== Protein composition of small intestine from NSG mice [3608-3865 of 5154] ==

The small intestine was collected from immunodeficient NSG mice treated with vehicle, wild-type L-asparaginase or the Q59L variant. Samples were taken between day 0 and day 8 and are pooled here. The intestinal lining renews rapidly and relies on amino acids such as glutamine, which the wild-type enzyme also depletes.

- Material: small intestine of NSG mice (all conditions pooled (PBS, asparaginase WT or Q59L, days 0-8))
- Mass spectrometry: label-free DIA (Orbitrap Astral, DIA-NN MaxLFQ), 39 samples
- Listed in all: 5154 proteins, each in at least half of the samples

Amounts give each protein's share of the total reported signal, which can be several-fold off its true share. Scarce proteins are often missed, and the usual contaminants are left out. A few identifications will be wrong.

Gene	Accession	Name	Abundance (ppm)
Dffa	O54786	DNA fragmentation factor subunit alpha	37
Sik3	Q6P4S6	Serine/threonine-protein kinase SIK3	37
Bcap29	Q61334	B-cell receptor-associated protein 29	37
Arhgef11	Q68FM7	Rho guanine nucleotide exchange factor 11	37
Rrp15	Q9CYX7	RRP15-like protein	37
Rabgef1	Q9JM13	Rab5 GDP/GTP exchange factor	37
Sec24b	Q80ZX0	SEC24 homolog B, COPII coat complex component	37
Herc4	Q6PAV2	Probable E3 ubiquitin-protein ligase HERC4	37
Eif2s3y	Q9Z0N2	Eukaryotic translation initiation factor 2 subunit 3, Y-linked	37
Epn2	Q8CHU3	Epsin-2	37
Nup210	Q9QY81	Nuclear pore membrane glycoprotein 210	37
Atg7	Q9D906	Ubiquitin-like modifier-activating enzyme ATG7	37
Fam114a1	Q9D281	Protein Noxp20	37
Mtpap	Q9D0D3	Poly(A) RNA polymerase, mitochondrial	37
Rdh10	Q8VCH7	Retinol dehydrogenase 10	37
Sort1	Q6PHU5	Sortilin	37
Map1s	Q8C052	Microtubule-associated protein 1S	37
Spen	Q62504	Msx2-interacting protein	37
Sel1l	Q9Z2G6	Protein sel-1 homolog 1	37
Chaf1b	Q9D0N7	Chromatin assembly factor 1 subunit B	37
Slc26a3	Q9WVC8	Chloride anion exchanger	37
Aftph	Q80WT5	Aftiphilin	37
Hirip3	Q8BLH7	HIRA-interacting protein 3	37
Pacs1	Q8K212	Phosphofurin acidic cluster sorting protein 1	37
Aimp2	Q8R010	Aminoacyl tRNA synthase complex-interacting multifunctional protein 2	37
H3-5/H3c1/H3c2/…	P02301	Histone H3.3C	37
Gstt1	Q64471	Glutathione S-transferase theta-1	37
Cyp27a1	Q9DBG1	Sterol 26-hydroxylase, mitochondrial	37
Ranbp10	Q6VN19	Ran-binding protein 10	37
Arfip2	Q8K221	Arfaptin-2	37
Slain2	Q8CI08	SLAIN motif-containing protein 2	37
Lig3	P97386	DNA ligase 3	37
Ror2	Q9Z138	Tyrosine-protein kinase transmembrane receptor ROR2	37
Cic	Q924A2	Protein capicua homolog	37
Snx18	Q91ZR2	Sorting nexin-18	37
Tlr3	Q99MB1	Toll-like receptor 3	37
Cdh5	P55284	Cadherin-5	37
Smpdl3b	P58242	Acid sphingomyelinase-like phosphodiesterase 3b	37
Itfg1	Q99KW9	T-cell immunomodulatory protein	36
Ammecr1	Q9JHT5	Nuclear protein AMMECR1	36
Marveld2	Q3UZP0	MARVEL domain-containing protein 2	36
Trmt10a	Q8C1Z8	tRNA methyltransferase 10 homolog A	36
Tdrd3	Q91W18	Tudor domain-containing protein 3	36
Phldb2	Q8K1N2	Pleckstrin homology-like domain family B member 2	36
Dctpp1	Q9QY93	dCTP pyrophosphatase 1	36
Vdr	P48281	Vitamin D3 receptor	36
Snx27	Q3UHD6	Sorting nexin-27	36
Kidins220	E9Q9B7	Kinase D-interacting substrate of 220 kDa	36
Eif4ebp1	Q60876	Eukaryotic translation initiation factor 4E-binding protein 1	36
Pik3c3	Q6PF93	Phosphatidylinositol 3-kinase catalytic subunit type 3	36
Atp6v1c1	Q9Z1G3	V-type proton ATPase subunit C 1	36
Tsen54	Q8C2A2	tRNA-splicing endonuclease subunit Sen54	36
Enpp7	Q3TIW9	Ectonucleotide pyrophosphatase/phosphodiesterase family member 7	36
Q9CWU4	Q9CWU4	UPF0690 protein C1orf52 homolog	36
Ptpn12	P35831	Tyrosine-protein phosphatase non-receptor type 12	36
Cpne1	Q8C166	Copine-1	36
Sipa1l1	Q8C0T5	Signal-induced proliferation-associated 1-like protein 1	36
Soat1	Q61263	Sterol O-acyltransferase 1	36
Uevld	Q3U1V6	Ubiquitin-conjugating enzyme E2 variant 3	36
Mrps25	Q9D125	Small ribosomal subunit protein mS25	36
Rpl37a	P61514	Large ribosomal subunit protein eL43	36
Bola3	Q8CEI1	BolA-like protein 3	36
Vps13a	Q5H8C4	Intermembrane lipid transfer protein VPS13A	36
Brd8	Q8R3B7	Bromodomain-containing protein 8	36
Ctss	O70370	Cathepsin S	36
Serpinb6b	O08804	NK13	36
Ints1	Q6P4S8	Integrator complex subunit 1	36
Bola2	Q8BGS2	BolA-like protein 2	36
Echdc3	Q9D7J9	Enoyl-CoA hydratase domain-containing protein 3, mitochondrial	36
Nelfb	Q8C4Y3	Negative elongation factor B	36
Ireb2	Q811J3	Iron-responsive element-binding protein 2	36
Cdc40	Q9DC48	Pre-mRNA-processing factor 17	36
Uri1	Q3TLD5	Unconventional prefoldin RPB5 interactor	36
Yme1l1	O88967	ATP-dependent zinc metalloprotease YME1L1	36
Fam3c	Q91VU0	Protein FAM3C	36
Oxa1l	Q8BGA9	Mitochondrial inner membrane protein OXA1L	36
Dennd1a	Q8K382	DENN domain-containing protein 1A	36
Itih2	Q61703	Inter-alpha-trypsin inhibitor heavy chain H2	36
Limk2	O54785	LIM domain kinase 2	36
Sgcb	P82349	Beta-sarcoglycan	36
Fer	P70451	Tyrosine-protein kinase Fer	36
Crybg2	A0A2I3BQG2	Crystallin beta-gamma domain containing 2	36
Tmem126b	Q9D1R1	Complex I assembly factor TMEM126B, mitochondrial	36
Mrc1	Q61830	Macrophage mannose receptor 1	35
Rabepk	Q8VCH5	Rab9 effector protein with kelch motifs	35
Tnfaip3	Q60769	Tumor necrosis factor alpha-induced protein 3	35
Dis3l	Q8C0S1	DIS3-like exonuclease 1	35
Slc30a1	Q60738	Proton-coupled zinc antiporter SLC30A1	35
Tcaf2	Q921K8	TRPM8 channel-associated factor 2	35
Abcb8	Q9CXJ4	Mitochondrial potassium channel ATP-binding subunit	35
Enpp1	P06802	Ectonucleotide pyrophosphatase/phosphodiesterase family member 1	35
Rbm33	Q9CXK9	RNA-binding protein 33	35
Hspbp1	Q99P31	Hsp70-binding protein 1	35
Nt5dc1	Q8C5P5	5'-nucleotidase domain-containing protein 1	35
Sqle	P52019	Squalene monooxygenase	35
Las1l	A2BE28	Ribosomal biogenesis protein LAS1L	35
Atg16l1	Q8C0J2	Autophagy-related protein 16-1	35
Prune1	Q8BIW1	Exopolyphosphatase PRUNE1	35
Ngly1	Q9JI78	Peptide-N(4)-(N-acetyl-beta-glucosaminyl)asparagine amidase	35
Tmigd1	Q9D7L8	Transmembrane and immunoglobulin domain-containing protein 1	35
Srpk1	O70551	SRSF protein kinase 1	35
Aldh1l2	Q8K009	Mitochondrial 10-formyltetrahydrofolate dehydrogenase	35
Sun1	Q9D666	SUN domain-containing protein 1	35
Atp7a	Q64430	Copper-transporting ATPase 1	35
Zw10	O54692	Centromere/kinetochore protein zw10 homolog	35
Mustn1	Q99JI1	Musculoskeletal embryonic nuclear protein 1	35
Pgs1	Q8BHF7	CDP-diacylglycerol--glycerol-3-phosphate 3-phosphatidyltransferase, mitochondrial	35
Nek3	Q9R0A5	Serine/threonine-protein kinase Nek3	35
Agps	Q8C0I1	Alkyldihydroxyacetonephosphate synthase, peroxisomal	35
Mrpl16	Q99N93	Large ribosomal subunit protein uL16m	35
Zdhhc20	Q5Y5T1	Palmitoyltransferase ZDHHC20	35
Nelfe	P19426	Negative elongation factor E	35
Wars2	Q9CYK1	Tryptophan--tRNA ligase, mitochondrial	35
Lratd2	D3YXJ5	LRAT domain containing 1	35
Kiaa2013	Q91X21	Uncharacterized protein KIAA2013	35
Emg1	O35130	Ribosomal RNA small subunit methyltransferase NEP1	35
Kpna6	O35345	Importin subunit alpha-7	35
Oxld1	Q9CR10	Oxidoreductase-like domain-containing protein 1	35
Ocrl	Q6NVF0	Inositol polyphosphate 5-phosphatase OCRL	35
Scyl1	Q9EQC5	N-terminal kinase-like protein	35
Abcg5	Q99PE8	ATP-binding cassette sub-family G member 5	35
Impdh1	P50096	Inosine-5'-monophosphate dehydrogenase 1	35
Itgb3	O54890	Integrin beta-3	35
Nek9	Q8K1R7	Serine/threonine-protein kinase Nek9	35
Pter	Q60866	N-acetyltaurine hydrolase	35
Ptprk	P35822	Receptor-type tyrosine-protein phosphatase kappa	35
Vps51	Q3UVL4	Vacuolar protein sorting-associated protein 51 homolog	35
Tpmt	O55060	Thiopurine S-methyltransferase	35
Tax1bp1	Q3UKC1	Tax1-binding protein 1 homolog	35
Serping1	P97290	Plasma protease C1 inhibitor	35
Pank4	Q80YV4	4'-phosphopantetheine phosphatase	35
Cpped1	Q8BFS6	Serine/threonine-protein phosphatase CPPED1	34
Tbcel	Q8C5W3	Tubulin-specific chaperone cofactor E-like protein	34
Ptpn23	Q6PB44	Tyrosine-protein phosphatase non-receptor type 23	34
Gbp6	A0A0G2JDV3	Guanylate-binding protein 6	34
Ints9	Q8K114	Integrator complex subunit 9	34
Mlx	O08609	Max-like protein X	34
Vps52	Q8C754	Vacuolar protein sorting-associated protein 52 homolog	34
Cideb	O70303	Lipid transferase CIDEB	34
Inppl1	Q6P549	Phosphatidylinositol 3,4,5-trisphosphate 5-phosphatase 2	34
Apoe	P08226	Apolipoprotein E	34
Mgst1	Q91VS7	Microsomal glutathione S-transferase 1	34
Ftsj3	Q9DBE9	pre-rRNA 2'-O-ribose RNA methyltransferase FTSJ3	34
Alox15	P39654	Polyunsaturated fatty acid lipoxygenase ALOX15	34
Nol4l	Q6DIB4	Nucleolar protein 4-like	34
Parp4	E9PYK3	Protein mono-ADP-ribosyltransferase PARP4	34
Meaf6	Q2VPQ9	Chromatin modification-related protein MEAF6	34
Pacs2	Q3V3Q7	Phosphofurin acidic cluster sorting protein 2	34
Frk	Q922K9	Tyrosine-protein kinase FRK	34
Akt2	Q60823	RAC-beta serine/threonine-protein kinase	34
Thg1l	Q9CY52	Probable tRNA(His) guanylyltransferase	34
Pus10	Q9D3U0	tRNA pseudouridine synthase Pus10	34
Slu7	Q8BHJ9	Pre-mRNA-splicing factor SLU7	34
Ube4a	E9Q735	Ubiquitin conjugation factor E4 A	34
Asah2	Q9JHE3	Neutral ceramidase	34
Ythdf2	Q91YT7	YTH domain-containing family protein 2	34
Tnrc6b	Q8BKI2	Trinucleotide repeat-containing gene 6B protein	34
Cdh11	P55288	Cadherin-11	34
Aup1	P70295	Lipid droplet-regulating VLDL assembly factor AUP1	34
Pi4k2a	Q2TBE6	Phosphatidylinositol 4-kinase type 2-alpha	34
Strn	O55106	Striatin	34
Stx3	Q64704	Syntaxin-3	34
Gramd4	Q8CB44	GRAM domain-containing protein 4	34
Akap10	O88845	A-kinase anchor protein 10, mitochondrial	34
Gab1	Q9QYY0	GRB2-associated-binding protein 1	34
Prkca	P20444	Protein kinase C alpha type	34
Arpp19	P56212	cAMP-regulated phosphoprotein 19	34
Prmt3	Q922H1	Protein arginine N-methyltransferase 3	34
Tle3	Q08122	Transducin-like enhancer protein 3	34
Ccdc47	Q9D024	PAT complex subunit CCDC47	34
Nkap	Q9D0F4	NF-kappa-B-activating protein	34
Susd2	Q9DBX3	Sushi domain-containing protein 2	34
Rasa3	Q60790	Ras GTPase-activating protein 3	34
Kif2c	Q922S8	Kinesin-like protein KIF2C	34
Commd9	Q8K2Q0	COMM domain-containing protein 9	34
Sema4g	Q9WUH7	Semaphorin-4G	34
C1galt1	Q9JJ06	Glycoprotein-N-acetylgalactosamine 3-beta-galactosyltransferase 1	34
Phc2	Q9QWH1	Polyhomeotic-like protein 2	34
Flad1	Q8R123	FAD synthase	34
Znf598	Q80YR4	E3 ubiquitin-protein ligase ZNF598	34
Mlst8	Q9DCJ1	Target of rapamycin complex subunit LST8	34
Hnmt	Q91VF2	Histamine N-methyltransferase	33
Arhgef26	D3YYY8	Rho guanine nucleotide exchange factor 26	33
Ccdc134	Q8C7V8	Coiled-coil domain-containing protein 134	33
Bckdk	O55028	Branched-chain alpha-ketoacid dehydrogenase kinase	33
Ermp1	Q3UVK0	Endoplasmic reticulum metallopeptidase 1	33
Fars2	Q99M01	Phenylalanine--tRNA ligase, mitochondrial	33
Mcl1	P97287	Induced myeloid leukemia cell differentiation protein Mcl-1 homolog	33
Dnajb5	O89114	DnaJ homolog subfamily B member 5	33
C1galt1c1	Q9JMG2	C1GALT1-specific chaperone 1	33
Siglec1	Q62230	Sialoadhesin	33
Chkb	O55229	Choline/ethanolamine kinase	33
Mertk	Q60805	Tyrosine-protein kinase Mer	33
Mrps11	Q9DCA2	Small ribosomal subunit protein uS11m	33
Seh1l	Q8R2U0	Nucleoporin SEH1	33
Srek1	Q8BZX4	Splicing regulatory glutamine/lysine-rich protein 1	33
Apbb1ip	Q8R5A3	Amyloid beta A4 precursor protein-binding family B member 1-interacting protein	33
Pard3	Q99NH2	Partitioning defective 3 homolog	33
Sccpdh	Q8R127	Saccharopine dehydrogenase-like oxidoreductase	33
Vps45	P97390	Vacuolar protein sorting-associated protein 45	33
Myo10	F8VQB6	Unconventional myosin-X	33
Clca3b	E9PUL3	Chloride channel accessory 3B	33
Baz2a	Q91YE5	Bromodomain adjacent to zinc finger domain protein 2A	33
Acot1	O55137	Acyl-coenzyme A thioesterase 1	33
Lrrc7	Q80TE7	Leucine-rich repeat-containing protein 7	33
Sdsl	Q8R238	Serine dehydratase-like	33
Ugt2b36	Q3UEP4	UDP-glucuronosyltransferase	33
Utp14a	Q640M1	U3 small nucleolar RNA-associated protein 14 homolog A	33
Aars2	Q14CH7	Alanine--tRNA ligase, mitochondrial	33
Ube2h	P62257	Ubiquitin-conjugating enzyme E2 H	33
Ppp2r5c	Q60996	Serine/threonine-protein phosphatase 2A 56 kDa regulatory subunit gamma isoform	33
Ext2	P70428	Exostosin-2	33
Trmt1l	A2RSY6	tRNA (guanine(27)-N(2))-dimethyltransferase	33
Q5EBG8	Q5EBG8	Uncharacterized protein C1orf50 homolog	33
Kif20b	Q80WE4	Kinesin-like protein KIF20B	33
Trmt2a	Q8BNV1	tRNA (uracil-5-)-methyltransferase homolog A	33
Marcksl1	P28667	MARCKS-related protein	33
Nup37	Q9CWU9	Nucleoporin Nup37	33
Zranb2	Q9R020	Zinc finger Ran-binding domain-containing protein 2	33
Tcf25	Q8R3L2	Ribosome quality control complex subunit TCF25	33
Vti1a	O89116	Vesicle transport through interaction with t-SNAREs homolog 1A	33
Myo7a	P97479	Unconventional myosin-VIIa	33
Camk2g	Q923T9	Calcium/calmodulin-dependent protein kinase type II subunit gamma	33
Trim33	Q99PP7	E3 ubiquitin-protein ligase TRIM33	33
Riox2	Q8CD15	Ribosomal oxygenase 2	32
Wdr46	Q9Z0H1	WD repeat-containing protein 46	32
Smarcd1	Q61466	SWI/SNF-related matrix-associated actin-dependent regulator of chromatin subfamily D member 1	32
Gtf3c1	Q8K284	General transcription factor 3C polypeptide 1	32
Snap47	Q8R570	Synaptosomal-associated protein 47	32
Sympk	Q80X82	Symplekin	32
Mtr	A6H5Y3	Methionine synthase	32
Nefm	P08553	Neurofilament medium polypeptide	32
Ampd3	O08739	AMP deaminase 3	32
Ube2r2	Q6ZWZ2	Ubiquitin-conjugating enzyme E2 R2	32
Dock8	Q8C147	Dedicator of cytokinesis protein 8	32
Chp2	Q9D869	Calcineurin B homologous protein 2	32
Celf1	P28659	CUGBP Elav-like family member 1	32
Arhgap32	Q811P8	Rho GTPase-activating protein 32	32
Acot12	Q9DBK0	Acetyl-coenzyme A thioesterase	32
Cep170	Q6A065	Centrosomal protein of 170 kDa	32
Igf2r	Q07113	Cation-independent mannose-6-phosphate receptor	32
Q9D937	Q9D937	Uncharacterized protein C11orf98 homolog	32
Slc6a6	O35316	Sodium- and chloride-dependent taurine transporter	32
Ero1b	Q8R2E9	ERO1-like protein beta	32
Tars2	Q3UQ84	Threonine--tRNA ligase, mitochondrial	32
Vps33a	Q9D2N9	Vacuolar protein sorting-associated protein 33A	32
Srpk2	O54781	SRSF protein kinase 2	32
Kif4	P33174	Chromosome-associated kinesin KIF4	32
Rdh16	O54909	Retinol dehydrogenase 16	32
Rasip1	Q3U0S6	Ras-interacting protein 1	32
Pkn1	P70268	Serine/threonine-protein kinase N1	32
Ncapd2	Q8K2Z4	Condensin complex subunit 1	32
Rabep1	O35551	Rab GTPase-binding effector protein 1	32
Wapl	Q65Z40	Wings apart-like protein homolog	32
Hsd3b3	P26150	3 beta-hydroxysteroid dehydrogenase/Delta 5-->4-isomerase type 3	32
Cacna2d1	O08532	Voltage-dependent calcium channel subunit alpha-2/delta-1	32
Polr1a	O35134	DNA-directed RNA polymerase I subunit RPA1	32
Amfr	Q9R049	E3 ubiquitin-protein ligase AMFR	32